## Drosophila melanogaster Gpdh1 Glycerol-3-phosphate dehydrogenase [NAD(+)], cytoplasmic

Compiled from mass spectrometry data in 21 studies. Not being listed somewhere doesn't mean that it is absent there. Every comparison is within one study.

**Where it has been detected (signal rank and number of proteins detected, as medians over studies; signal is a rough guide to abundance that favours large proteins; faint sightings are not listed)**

* whole body	no. 36 of 2500 (4 studies, 6 to 39)
* larva	no. 57 of 5100 (2 studies, 27 to 87)
* midgut	no. 36 of 1900 (2 studies, 30 to 43)
* head	no. 63 of 4600 (4 studies, 8 to 99)
* prepupa	no. 93 of 6900 (1 study)
* flight muscle	no. 120 of 2200 (1 study)
* female reproductive tract	no. 180 of 1700 (1 study)
* male accessory gland	no. 310 of 1500 (1 study)
* preblastoderm embryo extract	no. 460 of 2500 (1 study)
* testis	no. 740 of 5700 (1 study)
* embryo	no. 480 of 1600 (1 study)
* S2 cells	no. 580 of 1400 (1 study)
* S2 cells (Drosophila melanogaster with Cricket paralysis virus)	no. 630 of 1400 (1 study)
* S2R+ cells	no. 1700 of 4200 (1 study)

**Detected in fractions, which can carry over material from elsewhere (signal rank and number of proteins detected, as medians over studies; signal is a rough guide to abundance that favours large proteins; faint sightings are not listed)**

* brain, mitochondria	no. 140 of 2000 (1 study)
* L2-4 cells, cytoplasm	no. 1000 of 3300 (1 study)

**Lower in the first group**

* indirect flight muscles of adult Drosophila melanogaster; salm knockdown vs wild type: 3.2× (n=2)

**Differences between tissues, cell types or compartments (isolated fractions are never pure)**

* Drosophila melanogaster; jump muscle vs flight muscle: 6.7× lower (n=2)